## Proteome of isolated proximal tubule cells from mouse kidney (Cul3-intact controls) (rows 1–141 of 2835)

Proximal tubule cells were isolated from the kidneys of mice carrying an inducible proximal-tubule Cre driver (Slc34a1-CreER) and floxed Cullin 3 alleles, with Cul3 left intact, and their whole-cell proteins were measured by label-free mass spectrometry. Cullin 3 is a scaffold of E3 ubiquitin ligases that, together with its adaptor KEAP1, marks the antioxidant transcription factor NRF2 for degradation. These control cells serve as the baseline for the Cul3 knockout comparison.

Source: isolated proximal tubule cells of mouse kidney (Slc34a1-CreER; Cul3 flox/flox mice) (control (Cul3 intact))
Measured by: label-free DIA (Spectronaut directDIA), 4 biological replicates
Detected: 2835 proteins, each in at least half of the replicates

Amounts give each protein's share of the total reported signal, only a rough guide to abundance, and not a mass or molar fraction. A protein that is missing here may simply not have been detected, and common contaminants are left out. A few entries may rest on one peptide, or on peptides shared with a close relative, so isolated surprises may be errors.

{"rank": 1, "gene": "H2bc7", "protein id": "P10853", "description": "Histone H2B type 1-F/J/L", "abundance (ppm)": 24000}
{"rank": 2, "gene": "Atp5f1b", "protein id": "P56480", "description": "ATP synthase F(1) complex catalytic subunit beta, mitochondrial", "abundance (ppm)": 18000}
{"rank": 3, "gene": "Slc25a5", "protein id": "P51881", "description": "ADP/ATP translocase 2", "abundance (ppm)": 17000}
{"rank": 4, "gene": "H1-3", "protein id": "P43277", "description": "Histone H1.3", "abundance (ppm)": 15000}
{"rank": 5, "gene": "Atp5f1a", "protein id": "Q03265", "description": "ATP synthase F(1) complex subunit alpha, mitochondrial", "abundance (ppm)": 12000}
{"rank": 6, "gene": "Mdh2", "protein id": "P08249", "description": "Malate dehydrogenase, mitochondrial", "abundance (ppm)": 11000}
{"rank": 7, "gene": "H1-4", "protein id": "P43274", "description": "Histone H1.4", "abundance (ppm)": 10000}
{"rank": 8, "gene": "Atp1a1", "protein id": "Q8VDN2", "description": "Sodium/potassium-transporting ATPase subunit alpha-1", "abundance (ppm)": 10000}
{"rank": 9, "gene": "Hspe1", "protein id": "Q64433", "description": "10 kDa heat shock protein, mitochondrial", "abundance (ppm)": 9900}
{"rank": 10, "gene": "Acsm2", "protein id": "Q8K0L3", "description": "Acyl-coenzyme A synthetase ACSM2, mitochondrial", "abundance (ppm)": 9300}
{"rank": 11, "gene": "Pc", "protein id": "Q05920", "description": "Pyruvate carboxylase, mitochondrial", "abundance (ppm)": 9000}
{"rank": 12, "gene": "Aldh6a1", "protein id": "Q9EQ20", "description": "Methylmalonate-semialdehyde/malonate-semialdehyde dehydrogenase [acylating], mitochondrial", "abundance (ppm)": 8100}
{"rank": 13, "gene": "Vdac1", "protein id": "Q60932", "description": "Non-selective voltage-gated ion channel VDAC1", "abundance (ppm)": 8100}
{"rank": 14, "gene": "Cox6c", "protein id": "Q9CPQ1", "description": "Cytochrome c oxidase subunit 6C", "abundance (ppm)": 7800}
{"rank": 15, "gene": "Ndufa4", "protein id": "Q62425", "description": "Cytochrome c oxidase subunit NDUFA4", "abundance (ppm)": 7600}
{"rank": 16, "gene": "Hspd1", "protein id": "P63038", "description": "60 kDa heat shock protein, mitochondrial", "abundance (ppm)": 7400}
{"rank": 17, "gene": "Pdzk1", "protein id": "Q9JIL4", "description": "Na(+)/H(+) exchange regulatory cofactor NHE-RF3", "abundance (ppm)": 6800}
{"rank": 18, "gene": "Atp5po", "protein id": "Q9DB20", "description": "ATP synthase peripheral stalk subunit OSCP, mitochondrial", "abundance (ppm)": 6600}
{"rank": 19, "gene": "Cox4i1", "protein id": "P19783", "description": "Cytochrome c oxidase subunit 4 isoform 1, mitochondrial", "abundance (ppm)": 6400}
{"rank": 20, "gene": "Atp5me", "protein id": "Q06185", "description": "ATP synthase F(0) complex subunit e, mitochondrial", "abundance (ppm)": 6400}
{"rank": 21, "gene": "Cox6b1", "protein id": "P56391", "description": "Cytochrome c oxidase subunit 6B1", "abundance (ppm)": 6000}
{"rank": 22, "gene": "Keg1", "protein id": "Q9DCY0", "description": "Glycine N-acyltransferase-like protein Keg1", "abundance (ppm)": 6000}
{"rank": 23, "gene": "Acadm", "protein id": "P45952", "description": "Medium-chain specific acyl-CoA dehydrogenase, mitochondrial", "abundance (ppm)": 6000}
{"rank": 24, "gene": "H1-5", "protein id": "P43276", "description": "Histone H1.5", "abundance (ppm)": 5500}
{"rank": 25, "gene": "Atp1b1", "protein id": "P14094", "description": "Sodium/potassium-transporting ATPase subunit beta-1", "abundance (ppm)": 5500}
{"rank": 26, "gene": "Idh2", "protein id": "P54071", "description": "Isocitrate dehydrogenase [NADP], mitochondrial", "abundance (ppm)": 5500}
{"rank": 27, "gene": "Sod2", "protein id": "P09671", "description": "Superoxide dismutase [Mn], mitochondrial", "abundance (ppm)": 5400}
{"rank": 28, "gene": "Etfb", "protein id": "Q9DCW4", "description": "Electron transfer flavoprotein subunit beta", "abundance (ppm)": 5200}
{"rank": 29, "gene": "Aco2", "protein id": "Q99KI0", "description": "Aconitate hydratase, mitochondrial", "abundance (ppm)": 5200}
{"rank": 30, "gene": "Atp5pd", "protein id": "Q9DCX2", "description": "ATP synthase peripheral stalk subunit d, mitochondrial", "abundance (ppm)": 5100}
{"rank": 31, "gene": "Sdha", "protein id": "Q8K2B3", "description": "Succinate dehydrogenase [ubiquinone] flavoprotein subunit, mitochondrial", "abundance (ppm)": 5000}
{"rank": 32, "gene": "Prdx5", "protein id": "P99029", "description": "Peroxiredoxin-5, mitochondrial", "abundance (ppm)": 4700}
{"rank": 33, "gene": "Rida", "protein id": "P52760", "description": "2-iminobutanoate/2-iminopropanoate deaminase", "abundance (ppm)": 4500}
{"rank": 34, "gene": "Decr1", "protein id": "Q9CQ62", "description": "2,4-dienoyl-CoA reductase [(3E)-enoyl-CoA-producing], mitochondrial", "abundance (ppm)": 4500}
{"rank": 35, "gene": "Iars2", "protein id": "Q8BIJ6", "description": "Isoleucine--tRNA ligase, mitochondrial", "abundance (ppm)": 4500}
{"rank": 36, "gene": "Glud1", "protein id": "P26443", "description": "Glutamate dehydrogenase 1, mitochondrial", "abundance (ppm)": 4400}
{"rank": 37, "gene": "Hadh", "protein id": "Q61425", "description": "Hydroxyacyl-coenzyme A dehydrogenase, mitochondrial", "abundance (ppm)": 4300}
{"rank": 38, "gene": "Cox5a", "protein id": "P12787", "description": "Cytochrome c oxidase subunit 5A, mitochondrial", "abundance (ppm)": 4200}
{"rank": 39, "gene": "Rps27a", "protein id": "P62983", "description": "Ubiquitin-ribosomal protein eS31 fusion protein", "abundance (ppm)": 4200}
{"rank": 40, "gene": "Ehhadh", "protein id": "Q9DBM2", "description": "Peroxisomal bifunctional enzyme", "abundance (ppm)": 4100}
{"rank": 41, "gene": "Sdhb", "protein id": "Q9CQA3", "description": "Succinate dehydrogenase [ubiquinone] iron-sulfur subunit, mitochondrial", "abundance (ppm)": 4100}
{"rank": 42, "gene": "Ggt1", "protein id": "Q60928", "description": "Glutathione hydrolase 1 proenzyme", "abundance (ppm)": 4100}
{"rank": 43, "gene": "Cox7c", "protein id": "P17665", "description": "Cytochrome c oxidase subunit 7C, mitochondrial", "abundance (ppm)": 4000}
{"rank": 44, "gene": "Hnrnpf", "protein id": "Q9Z2X1", "description": "Heterogeneous nuclear ribonucleoprotein F", "abundance (ppm)": 4000}
{"rank": 45, "gene": "Atp5f1c", "protein id": "Q91VR2", "description": "ATP synthase F(1) complex subunit gamma, mitochondrial", "abundance (ppm)": 4000}
{"rank": 46, "gene": "Cs", "protein id": "Q9CZU6", "description": "Citrate synthase, mitochondrial", "abundance (ppm)": 3900}
{"rank": 47, "gene": "Etfa", "protein id": "Q99LC5", "description": "Electron transfer flavoprotein subunit alpha, mitochondrial", "abundance (ppm)": 3800}
{"rank": 48, "gene": "Atp5mf", "protein id": "P56135", "description": "ATP synthase F(0) complex subunit f, mitochondrial", "abundance (ppm)": 3800}
{"rank": 49, "gene": "Uqcrb", "protein id": "Q9D855", "description": "Cytochrome b-c1 complex subunit 7", "abundance (ppm)": 3800}
{"rank": 50, "gene": "Acot13", "protein id": "Q9CQR4", "description": "Acyl-coenzyme A thioesterase 13", "abundance (ppm)": 3800}
{"rank": 51, "gene": "Rdx", "protein id": "P26043", "description": "Radixin", "abundance (ppm)": 3700}
{"rank": 52, "gene": "Atp5mg", "protein id": "Q9CPQ8", "description": "ATP synthase F(0) complex subunit g, mitochondrial", "abundance (ppm)": 3700}
{"rank": 53, "gene": "Cox5b", "protein id": "P19536", "description": "Cytochrome c oxidase subunit 5B, mitochondrial", "abundance (ppm)": 3700}
{"rank": 54, "gene": "Atp5f1d", "protein id": "Q9D3D9", "description": "ATP synthase F(1) complex subunit delta, mitochondrial", "abundance (ppm)": 3600}
{"rank": 55, "gene": "Gatm", "protein id": "Q9D964", "description": "Glycine amidinotransferase, mitochondrial", "abundance (ppm)": 3500}
{"rank": 56, "gene": "Hba", "protein id": "P01942", "description": "Hemoglobin subunit alpha", "abundance (ppm)": 3500}
{"rank": 57, "gene": "Cox7a2", "protein id": "P48771", "description": "Cytochrome c oxidase subunit 7A2, mitochondrial", "abundance (ppm)": 3400}
{"rank": 58, "gene": "Got2", "protein id": "P05202", "description": "Aspartate aminotransferase, mitochondrial", "abundance (ppm)": 3300}
{"rank": 59, "gene": "Acaa2", "protein id": "Q8BWT1", "description": "3-ketoacyl-CoA thiolase, mitochondrial", "abundance (ppm)": 3300}
{"rank": 60, "gene": "Cox6a1", "protein id": "P43024", "description": "Cytochrome c oxidase subunit 6A1, mitochondrial", "abundance (ppm)": 3300}
{"rank": 61, "gene": "Aldh2", "protein id": "P47738", "description": "Aldehyde dehydrogenase, mitochondrial", "abundance (ppm)": 3300}
{"rank": 62, "gene": "H3c1", "protein id": "P68433", "description": "Histone H3.1", "abundance (ppm)": 3200}
{"rank": 63, "gene": "Hint2", "protein id": "Q9D0S9", "description": "Adenosine 5'-monophosphoramidase HINT2", "abundance (ppm)": 3100}
{"rank": 64, "gene": "Gpx3", "protein id": "P46412", "description": "Glutathione peroxidase 3", "abundance (ppm)": 3100}
{"rank": 65, "gene": "Alb", "protein id": "P07724", "description": "Albumin", "abundance (ppm)": 2900}
{"rank": 66, "gene": "Lrp2", "protein id": "A2ARV4", "description": "Low-density lipoprotein receptor-related protein 2", "abundance (ppm)": 2900}
{"rank": 67, "gene": "Aldh4a1", "protein id": "Q8CHT0", "description": "Delta-1-pyrroline-5-carboxylate dehydrogenase, mitochondrial", "abundance (ppm)": 2900}
{"rank": 68, "gene": "Uqcrq", "protein id": "Q9CQ69", "description": "Cytochrome b-c1 complex subunit 8", "abundance (ppm)": 2800}
{"rank": 69, "gene": "Cyb5a", "protein id": "P56395", "description": "Cytochrome b5", "abundance (ppm)": 2800}
{"rank": 70, "gene": "Phb2", "protein id": "O35129", "description": "Prohibitin-2", "abundance (ppm)": 2800}
{"rank": 71, "gene": "Echs1", "protein id": "Q8BH95", "description": "Enoyl-CoA hydratase, mitochondrial", "abundance (ppm)": 2700}
{"rank": 72, "gene": "Mpc1", "protein id": "P63030", "description": "Mitochondrial pyruvate carrier 1", "abundance (ppm)": 2700}
{"rank": 73, "gene": "Gpx1", "protein id": "P11352", "description": "Glutathione peroxidase 1", "abundance (ppm)": 2700}
{"rank": 74, "gene": "Suclg1", "protein id": "Q9WUM5", "description": "Succinate--CoA ligase [ADP/GDP-forming] subunit alpha, mitochondrial", "abundance (ppm)": 2700}
{"rank": 75, "gene": "Acadl", "protein id": "P51174", "description": "Long-chain specific acyl-CoA dehydrogenase, mitochondrial", "abundance (ppm)": 2600}
{"rank": 76, "gene": "Acsm1", "protein id": "Q91VA0", "description": "Acyl-coenzyme A synthetase ACSM1, mitochondrial", "abundance (ppm)": 2600}
{"rank": 77, "gene": "Acat1", "protein id": "Q8QZT1", "description": "Acetyl-CoA acetyltransferase, mitochondrial", "abundance (ppm)": 2500}
{"rank": 78, "gene": "Ndufs1", "protein id": "Q91VD9", "description": "NADH-ubiquinone oxidoreductase 75 kDa subunit, mitochondrial", "abundance (ppm)": 2500}
{"rank": 79, "gene": "Atp5f1e", "protein id": "P56382", "description": "ATP synthase F(1) complex subunit epsilon, mitochondrial", "abundance (ppm)": 2500}
{"rank": 80, "gene": "Dld", "protein id": "O08749", "description": "Dihydrolipoyl dehydrogenase, mitochondrial", "abundance (ppm)": 2500}
{"rank": 81, "gene": "Slc25a4", "protein id": "P48962", "description": "ADP/ATP translocase 1", "abundance (ppm)": 2500}
{"rank": 82, "gene": "Ndufv1", "protein id": "Q91YT0", "description": "NADH dehydrogenase [ubiquinone] flavoprotein 1, mitochondrial", "abundance (ppm)": 2500}
{"rank": 83, "gene": "Gapdh", "protein id": "P16858", "description": "Glyceraldehyde-3-phosphate dehydrogenase", "abundance (ppm)": 2400}
{"rank": 84, "gene": "Uqcrh", "protein id": "P99028", "description": "Cytochrome b-c1 complex subunit 6, mitochondrial", "abundance (ppm)": 2400}
{"rank": 85, "gene": "Cisd1", "protein id": "Q91WS0", "description": "CDGSH iron-sulfur domain-containing protein 1", "abundance (ppm)": 2400}
{"rank": 86, "gene": "Acadvl", "protein id": "P50544", "description": "Very long-chain specific acyl-CoA dehydrogenase, mitochondrial", "abundance (ppm)": 2400}
{"rank": 87, "gene": "Uqcrfs1", "protein id": "Q9CR68", "description": "Cytochrome b-c1 complex subunit Rieske, mitochondrial", "abundance (ppm)": 2300}
{"rank": 88, "gene": "Bphl", "protein id": "Q8R164", "description": "Serine hydrolase BPHL", "abundance (ppm)": 2200}
{"rank": 89, "gene": "Suclg2", "protein id": "Q9Z2I8", "description": "Succinate--CoA ligase [GDP-forming] subunit beta, mitochondrial", "abundance (ppm)": 2200}
{"rank": 90, "gene": "Glyat", "protein id": "Q91XE0", "description": "Glycine N-acyltransferase", "abundance (ppm)": 2200}
{"rank": 91, "gene": "Uqcrc2", "protein id": "Q9DB77", "description": "Cytochrome b-c1 complex subunit 2, mitochondrial", "abundance (ppm)": 2100}
{"rank": 92, "gene": "Fh", "protein id": "P97807", "description": "Fumarate hydratase, mitochondrial", "abundance (ppm)": 2100}
{"rank": 93, "gene": "Phb1", "protein id": "P67778", "description": "Prohibitin 1", "abundance (ppm)": 2100}
{"rank": 94, "gene": "Cat", "protein id": "P24270", "description": "Catalase", "abundance (ppm)": 2100}
{"rank": 95, "gene": "Ndufc2", "protein id": "Q9CQ54", "description": "NADH dehydrogenase [ubiquinone] 1 subunit C2", "abundance (ppm)": 2100}
{"rank": 96, "gene": "Hibadh", "protein id": "Q99L13", "description": "3-hydroxyisobutyrate dehydrogenase, mitochondrial", "abundance (ppm)": 2100}
{"rank": 97, "gene": "Atp5pf", "protein id": "P97450", "description": "ATP synthase peripheral stalk subunit F6, mitochondrial", "abundance (ppm)": 2100}
{"rank": 98, "gene": "Cryzl2", "protein id": "Q3UNZ8", "description": "Quinone oxidoreductase-like protein 2", "abundance (ppm)": 2100}
{"rank": 99, "gene": "Anpep", "protein id": "P97449", "description": "Aminopeptidase N", "abundance (ppm)": 2100}
{"rank": 100, "gene": "Rab11b", "protein id": "P46638", "description": "Ras-related protein Rab-11B", "abundance (ppm)": 2100}
{"rank": 101, "gene": "Ivd", "protein id": "Q9JHI5", "description": "Isovaleryl-CoA dehydrogenase, mitochondrial", "abundance (ppm)": 2100}
{"rank": 102, "gene": "Myo7b", "protein id": "Q99MZ6", "description": "Unconventional myosin-VIIb", "abundance (ppm)": 2000}
{"rank": 103, "gene": "Slc27a2", "protein id": "O35488", "description": "Long-chain fatty acid transport protein 2", "abundance (ppm)": 2000}
{"rank": 104, "gene": "Tinag", "protein id": "Q9WUR0", "description": "SMB domain-containing protein", "abundance (ppm)": 2000}
{"rank": 105, "gene": "H1-0", "protein id": "P10922", "description": "Histone H1.0", "abundance (ppm)": 2000}
{"rank": 106, "gene": "Atp5pb", "protein id": "Q9CQQ7", "description": "ATP synthase peripheral stalk subunit b, mitochondrial", "abundance (ppm)": 2000}
{"rank": 107, "gene": "Ass1", "protein id": "P16460", "description": "Argininosuccinate synthase", "abundance (ppm)": 2000}
{"rank": 108, "gene": "Vdac2", "protein id": "Q60930", "description": "Non-selective voltage-gated ion channel VDAC2", "abundance (ppm)": 2000}
{"rank": 109, "gene": "Uqcrc1", "protein id": "Q9CZ13", "description": "Cytochrome b-c1 complex subunit 1, mitochondrial", "abundance (ppm)": 2000}
{"rank": 110, "gene": "Fahd1", "protein id": "Q8R0F8", "description": "Oxaloacetate tautomerase FAHD1, mitochondrial", "abundance (ppm)": 1900}
{"rank": 111, "gene": "Ethe1", "protein id": "Q9DCM0", "description": "Persulfide dioxygenase ETHE1, mitochondrial", "abundance (ppm)": 1900}
{"rank": 112, "gene": "Hadha", "protein id": "Q8BMS1", "description": "Trifunctional enzyme subunit alpha, mitochondrial", "abundance (ppm)": 1900}
{"rank": 113, "gene": "Mtarc2", "protein id": "Q922Q1", "description": "Mitochondrial amidoxime reducing component 2", "abundance (ppm)": 1900}
{"rank": 114, "gene": "Lactb2", "protein id": "Q99KR3", "description": "Endoribonuclease LACTB2", "abundance (ppm)": 1800}
{"rank": 115, "gene": "Ogdh", "protein id": "Q60597", "description": "2-oxoglutarate dehydrogenase complex component E1", "abundance (ppm)": 1800}
{"rank": 116, "gene": "Shmt2", "protein id": "Q9CZN7", "description": "Serine hydroxymethyltransferase, mitochondrial", "abundance (ppm)": 1800}
{"rank": 117, "gene": "Acot1", "protein id": "O55137", "description": "Acyl-coenzyme A thioesterase 1", "abundance (ppm)": 1800}
{"rank": 118, "gene": "Pdzk1ip1", "protein id": "Q9CQH0", "description": "PDZK1-interacting protein 1", "abundance (ppm)": 1800}
{"rank": 119, "gene": "Ndufb11", "protein id": "O09111", "description": "NADH dehydrogenase [ubiquinone] 1 beta subcomplex subunit 11, mitochondrial", "abundance (ppm)": 1800}
{"rank": 120, "gene": "Prdx1", "protein id": "P35700", "description": "Peroxiredoxin-1", "abundance (ppm)": 1800}
{"rank": 121, "gene": "Ak3", "protein id": "Q9WTP7", "description": "GTP:AMP phosphotransferase AK3, mitochondrial", "abundance (ppm)": 1800}
{"rank": 122, "gene": "Cemip2", "protein id": "Q5FWI3", "description": "Cell surface hyaluronidase", "abundance (ppm)": 1800}
{"rank": 123, "gene": "Nhlrc3", "protein id": "Q8CCH2", "description": "NHL repeat-containing protein 3", "abundance (ppm)": 1700}
{"rank": 124, "gene": "Hsd3b4", "protein id": "Q61767", "description": "NADPH-dependent 3-keto-steroid reductase Hsd3b4", "abundance (ppm)": 1700}
{"rank": 125, "gene": "Hbb-bs", "protein id": "A8DUK4", "description": "GLOBIN domain-containing protein", "abundance (ppm)": 1700}
{"rank": 126, "gene": "Cltc", "protein id": "Q68FD5", "description": "Clathrin heavy chain 1", "abundance (ppm)": 1700}
{"rank": 127, "gene": "Etfdh", "protein id": "Q921G7", "description": "Electron transfer flavoprotein-ubiquinone oxidoreductase, mitochondrial", "abundance (ppm)": 1700}
{"rank": 128, "gene": "Aldh9a1", "protein id": "Q9JLJ2", "description": "4-trimethylaminobutyraldehyde dehydrogenase", "abundance (ppm)": 1700}
{"rank": 129, "gene": "Ndufa10", "protein id": "Q99LC3", "description": "NADH dehydrogenase [ubiquinone] 1 alpha subcomplex subunit 10, mitochondrial", "abundance (ppm)": 1700}
{"rank": 130, "gene": "MGI:1918234", "protein id": "Q91V76", "description": "Ester hydrolase C11orf54 homolog", "abundance (ppm)": 1700}
{"rank": 131, "gene": "Lyz2", "protein id": "P08905", "description": "Lysozyme C-2", "abundance (ppm)": 1700}
{"rank": 132, "gene": "Aifm1", "protein id": "Q9Z0X1", "description": "Apoptosis-inducing factor 1, mitochondrial", "abundance (ppm)": 1700}
{"rank": 133, "gene": "Eci1", "protein id": "P42125", "description": "Enoyl-CoA delta isomerase 1, mitochondrial", "abundance (ppm)": 1700}
{"rank": 134, "gene": "Cubn", "protein id": "Q9JLB4", "description": "Cubilin", "abundance (ppm)": 1700}
{"rank": 135, "gene": "Hspa9", "protein id": "P38647", "description": "Stress-70 protein, mitochondrial", "abundance (ppm)": 1600}
{"rank": 136, "gene": "Oxct1", "protein id": "Q9D0K2", "description": "Succinyl-CoA:3-ketoacid coenzyme A transferase 1, mitochondrial", "abundance (ppm)": 1600}
{"rank": 137, "gene": "Nherf1", "protein id": "P70441", "description": "Na(+)/H(+) exchange regulatory cofactor NHE-RF1", "abundance (ppm)": 1600}
{"rank": 138, "gene": "Dlst", "protein id": "Q9D2G2", "description": "Dihydrolipoyllysine-residue succinyltransferase component of 2-oxoglutarate dehydrogenase complex, mitochondrial", "abundance (ppm)": 1600}
{"rank": 139, "gene": "Ak4", "protein id": "Q9WUR9", "description": "Adenylate kinase 4, mitochondrial", "abundance (ppm)": 1600}
{"rank": 140, "gene": "Abcg2", "protein id": "Q7TMS5", "description": "Broad substrate specificity ATP-binding cassette transporter ABCG2", "abundance (ppm)": 1500}
{"rank": 141, "gene": "Aldob", "protein id": "Q91Y97", "description": "Fructose-bisphosphate aldolase B", "abundance (ppm)": 1500}

The most abundant proteins are dominated by mitochondrial energy metabolism: ATP synthase subunits, cytochrome c oxidase subunits, TCA-cycle enzymes such as Mdh2, Aco2 and Cs, and fatty acid oxidation enzymes such as Acadm, Hadh and Ehhadh. This matches the highly oxidative proximal tubule, as do the tubule-specific proteins Acsm2, Pdzk1, Keg1 and Ggt1 and the abundant Na/K-ATPase subunits that drive tubular reabsorption. Histones also rank high, reflecting the whole-cell lysis.